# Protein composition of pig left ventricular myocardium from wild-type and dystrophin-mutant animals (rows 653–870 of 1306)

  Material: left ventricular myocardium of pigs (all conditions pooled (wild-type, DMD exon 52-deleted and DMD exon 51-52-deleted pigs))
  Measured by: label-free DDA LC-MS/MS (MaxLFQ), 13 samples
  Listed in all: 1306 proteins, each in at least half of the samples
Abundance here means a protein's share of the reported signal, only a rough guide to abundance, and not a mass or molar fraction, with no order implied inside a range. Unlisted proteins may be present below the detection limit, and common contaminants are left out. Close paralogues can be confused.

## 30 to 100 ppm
gene	protein_name
ABHD11	protein ABHD11 isoform X1
ACAD8	isobutyryl-CoA dehydrogenase, mitochondrial isoform X3
ACAD9	acyl-CoA dehydrogenase family member 9, mitochondrial isoform X2
ACSS2	acetyl-coenzyme A synthetase, cytoplasmic
ACTR3	actin-related protein 3
ADI1	acireductone dioxygenase
AFG3L2	AFG3-like protein 2
ALAD	delta-aminolevulinic acid dehydratase
ANKRD1	Ankyrin repeat domain-containing protein 1
APOA4	Apolipoprotein A-IV
APOC3	Apolipoprotein C-III
ARHGDIB	rho GDP-dissociation inhibitor 2
ARL6IP5	PRA1 family protein 3
ASPN	asporin isoform X1
ATAD1	ATPase family AAA domain-containing protein 1 isoform X1
BCKDHB	2-oxoisovalerate dehydrogenase subunit beta, mitochondrial isoform X1
BDH2	3-hydroxybutyrate dehydrogenase type 2
BOLA3	bolA-like protein 3 isoform X1
BZW2	eIF5-mimic protein 1
CA1	carbonic anhydrase 1
CA2	carbonic anhydrase 2
CAPN1	Calpain-1 catalytic subunit
CAV1	Caveolin-1
CAV2	Caveolin-2
CLEC3B	tetranectin
CMBL	carboxymethylenebutenolidase homolog isoform X1
COL15A1	collagen alpha-1(XV) chain
COL18A1	collagen alpha-1(XVIII) chain isoform X8
COQ5	2-methoxy-6-polyprenyl-1,4-benzoquinol methylase, mitochondrial
CSRP1	cysteine and glycine-rich protein 1
CSTB	cystatin-B
CTSB	Cathepsin B
CTTN	src substrate cortactin isoform X3
DAG1	dystroglycan
DARS1	aspartate--tRNA ligase, cytoplasmic isoform X1
DBT	lipoamide acyltransferase component of branched-chain alpha-keto acid dehydrogenase complex, mitochondrial isoform X2
DCTN1	dynactin subunit 1 isoform X11
DCTN2	Dynactin subunit 2
DDAH2	N(G),N(G)-dimethylarginine dimethylaminohydrolase 2
DDX1	ATP-dependent RNA helicase DDX1
DDX39B	Spliceosome RNA helicase DDX39B
DHDH	Trans-1,2-dihydrobenzene-1,2-diol dehydrogenase
DHRS7C	dehydrogenase/reductase SDR family member 7C isoform X2
DHX9	ATP-dependent RNA helicase A isoform X1
DNAJA2	dnaJ homolog subfamily A member 2
DNAJA4	dnaJ homolog subfamily A member 4
DPT	dermatopontin
DTNA	dystrobrevin alpha isoform X3
ECHDC3	enoyl-CoA hydratase domain-containing protein 3, mitochondrial
EEF1B	Elongation factor 1-beta
EHD1	EH domain-containing protein 1
EML2	echinoderm microtubule-associated protein-like 2 isoform X4
ENDOG	endonuclease G, mitochondrial
EPRS1	bifunctional glutamate/proline--tRNA ligase isoform X2
FECH	ferrochelatase, mitochondrial isoform X1
FKBP4	peptidyl-prolyl cis-trans isomerase FKBP4
FLOT2	flotillin-2 isoform X5
GALK1	galactokinase
GANAB	Neutral alpha-glucosidase AB
GET3	
GHITM	growth hormone-inducible transmembrane protein isoform X1
GJA1	gap junction alpha-1 protein
GLRX	Glutaredoxin-1
GLRX3	glutaredoxin-3
GLRX5	glutaredoxin-related protein 5, mitochondrial
GMPR	GMP reductase 1 isoform X2
GNB2	guanine nucleotide-binding protein G(I)/G(S)/G(T) subunit beta-2
GPX1	Glutathione peroxidase 1
GRB2	growth factor receptor-bound protein 2
H1-2	histone H1.2
HDHD5	cat eye syndrome critical region protein 5
HMGB2	High mobility group protein B2
HNRNPC	heterogeneous nuclear ribonucleoproteins C1/C2 isoform 1
HSD17B4	peroxisomal multifunctional enzyme type 2
HSPB8	heat shock protein beta-8
ILF3	interleukin enhancer-binding factor 3 isoform X4
IPO5	importin-5
ISOC1	isochorismatase domain-containing protein 1
ITGA7	integrin alpha-7
ITIH2	Inter-alpha-trypsin inhibitor heavy chain H2
KLHL41	kelch-like protein 41
LMNB2	lamin-B2
LMOD2	leiomodin-2
LOC100518575	cytochrome c oxidase assembly factor 3 homolog, mitochondrial
LOC100520329	membrane primary amine oxidase
LOC100622246	carbonyl reductase
LOC106504547	serpin A3-8
LOC110255782	collagen alpha-1(I) chain
LTA4H	leukotriene A-4 hydrolase
MARCKS	myristoylated alanine-rich C-kinase substrate
MATR3	matrin-3 isoform X4
MCCC1	methylcrotonoyl-CoA carboxylase subunit alpha, mitochondrial isoform X1
MCCC2	methylcrotonoyl-CoA carboxylase beta chain, mitochondrial
MCEE	methylmalonyl-CoA epimerase, mitochondrial isoform X1
MECR	enoyl-[acyl-carrier-protein] reductase, mitochondrial
MFAP4	microfibril-associated glycoprotein 4
MSRB3	methionine-R-sulfoxide reductase B3 isoform X2
MT-ND1	NADH-ubiquinone oxidoreductase chain 1
MYH10	myosin-10
MYL7	Myosin regulatory light chain 2, atrial isoform
MYO1C	unconventional myosin-Ic isoform X4
NAP1L4	nucleosome assembly protein 1-like 4 isoform X2
NAXE	NAD(P)H-hydrate epimerase
NDRG4	protein NDRG4 isoform X4
NDUFAF7	protein arginine methyltransferase NDUFAF7, mitochondrial isoform X1
NES	nestin
OLA1	obg-like ATPase 1
PA2G4	proliferation-associated protein 2G4 isoform X1
PABPC4	polyadenylate-binding protein 4 isoform X11
PAFAH1B1	Platelet-activating factor acetylhydrolase IB subunit alpha
PCBP2	poly(rC)-binding protein 2 isoform X26
PCYOX1	prenylcysteine oxidase 1
PDCD5	programmed cell death protein 5
PDCD6IP	programmed cell death 6-interacting protein isoform X2
PDIA4	protein disulfide-isomerase A4 precursor
PDP1	pyruvate dehyrogenase phosphatase catalytic subunit 1 isoform X4
PFDN2	prefoldin subunit 2
PFKL	ATP-dependent 6-phosphofructokinase, liver type
PGAM5	serine/threonine-protein phosphatase PGAM5, mitochondrial isoform X1
PLS3	plastin-3
PPA1	inorganic pyrophosphatase
PPP2R2A	Serine/threonine-protein phosphatase 2A 55 kDa regulatory subunit B alpha isoform
PRDX4	peroxiredoxin-4 isoform X2
PREP	Prolyl endopeptidase
PSMA3	proteasome subunit alpha type-3
PSMA4	proteasome subunit alpha type-4
PSMA7	proteasome subunit alpha type-7
PSMB3	proteasome subunit beta type-3
PSMB5	proteasome subunit beta type-5
PSMB6	proteasome subunit beta type-6
PSMC2	26S proteasome regulatory subunit 7
PSMC3	26S protease regulatory subunit 6A isoform X2
PSMC4	26S protease regulatory subunit 6B
PSMC5	26S proteasome regulatory subunit 8
PTGES2	prostaglandin E synthase 2
PTGES3	prostaglandin E synthase 3 isoform X2
PXN	paxillin isoform X2
RAB11A	Ras-related protein Rab-11A
RAB1B	Ras-related protein Rab-1B
RAC1	ras-related C3 botulinum toxin substrate 1
RANBP1	ran-specific GTPase-activating protein
RDX	Radixin
RHOA	transforming protein RhoA isoform X1
RPL22	Large ribosomal subunit protein eL22
RPN1	Dolichyl-diphosphooligosaccharide--protein glycosyltransferase subunit 1
RPS14	40S ribosomal protein S14
RPS18	Small ribosomal subunit protein uS13
RPS19	40S ribosomal protein S19 isoform X2
RPS3	Small ribosomal subunit protein uS3
RPS3A	40S ribosomal protein S3a
RPS4X	40S ribosomal protein S4, X isoform
RPS7	40S ribosomal protein S7
S100A10	protein S100-A10 isoform X1
SCCPDH	saccharopine dehydrogenase-like oxidoreductase
SDHD	Succinate dehydrogenase [ubiquinone] cytochrome b small subunit, mitochondrial
SEPTIN2	septin-2 isoform X2
SEPTIN7	septin-7 isoform X5
SEPTIN8	septin-8 isoform X7
SET	protein SET isoform X3
SGCD	delta-sarcoglycan isoform X1
SH3BGRL3	SH3 domain-binding glutamic acid-rich-like protein 3
SLC16A1	monocarboxylate transporter 1 isoform X1
SLC25A13	calcium-binding mitochondrial carrier protein Aralar2 isoform X5
SNTA1	alpha-1-syntrophin
TALDO1	transaldolase
TGFBI	transforming growth factor-beta-induced protein ig-h3
TIPRL	TIP41-like protein isoform X1
TKT	transketolase
TMEM177	transmembrane protein 177
TUBA1A	tubulin alpha-1A chain
UBE2M	NEDD8-conjugating enzyme Ubc12
UBE2V1	ubiquitin-conjugating enzyme E2 variant 1
UGP2	UTP--glucose-1-phosphate uridylyltransferase
USO1	general vesicular transport factor p115
USP5	ubiquitin carboxyl-terminal hydrolase 5 isoform X3
VAMP3	vesicle-associated membrane protein 3

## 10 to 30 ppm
gene	protein
AIMP1	aminoacyl tRNA synthase complex-interacting multifunctional protein 1 isoform X1
ARPC3	actin-related protein 2/3 complex subunit 3
ATOX1	copper transport protein ATOX1
CHCHD2	coiled-coil-helix-coiled-coil-helix domain-containing protein 2
CMPK1	UMP-CMP kinase
COL6A6	collagen alpha-6(VI) chain
COPS4	COP9 signalosome complex subunit 4
DNPEP	aspartyl aminopeptidase isoform X1
EIF3J	eukaryotic translation initiation factor 3 subunit J
ELOC	elongin-C
F9	coagulation factor IX
HNRNPAB	heterogeneous nuclear ribonucleoprotein A/B
HSD17B8	(3R)-3-hydroxyacyl-CoA dehydrogenase
HSPB3	heat shock protein beta-3
INHCA	inhibitor of carbonic anhydrase isoform X1
LASP1	LIM and SH3 domain protein 1 isoform X1
LRRFIP2	leucine-rich repeat flightless-interacting protein 2 isoform X1
MIX23	coiled-coil domain-containing protein 58
MRPL12	39S ribosomal protein L12, mitochondrial isoform X2
NFU1	NFU1 iron-sulfur cluster scaffold homolog, mitochondrial isoform X3
PFN2	profilin-2 isoform X1
PMPCB	mitochondrial-processing peptidase subunit beta
POPDC1	Popeye domain-containing protein 1
PSMB1	proteasome subunit beta type-1
PSMB4	proteasome subunit beta type-4
RAB10	ras-related protein Rab-10
RAB2A	ras-related protein Rab-2A
RPL10A	60S ribosomal protein L10a isoform X1
RPS17	Small ribosomal subunit protein eS17
RPS20	Small ribosomal subunit protein uS10
RPS25	40S ribosomal protein S25
RPS28	Small ribosomal subunit protein eS28
SCP2	sterol carrier protein 2
SKP1	S-phase kinase-associated protein 1
TFAM	Transcription factor A, mitochondrial
TFRC	Transferrin receptor protein 1
TJP1	tight junction protein ZO-1 isoform X15
TOM1	target of Myb protein 1 isoform X3
TRIM55	tripartite motif-containing protein 55 isoform X5
TXLNB	beta-taxilin isoform X1
TXNRD1	thioredoxin reductase 1, cytoplasmic
VPS35	vacuolar protein sorting-associated protein 35